**Krt72 – Keratin, type II cytoskeletal 72 in Mus musculus**

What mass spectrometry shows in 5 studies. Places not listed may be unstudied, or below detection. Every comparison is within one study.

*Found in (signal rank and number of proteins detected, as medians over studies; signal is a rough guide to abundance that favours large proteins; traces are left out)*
- forepaw [#930 of 3500 (1 study)]
- skin [#1200 of 5400 (2 studies, 760 to 1700)]
- back skin [#1100 of 3600 (1 study)]
- saliva [#1800 of 2700 (1 study)]

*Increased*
- forepaws of mice; RDEB vs wild type, 3-4 weeks old: 7.4x (n=3)
- kidney of C57BL/6J mice; 4 weeks vs 1 week of age: 1.7x (n=10)

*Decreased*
- back skin of adult mice; imiquimod with vehicle gel vs vehicle gel only: 2.8x (n=6)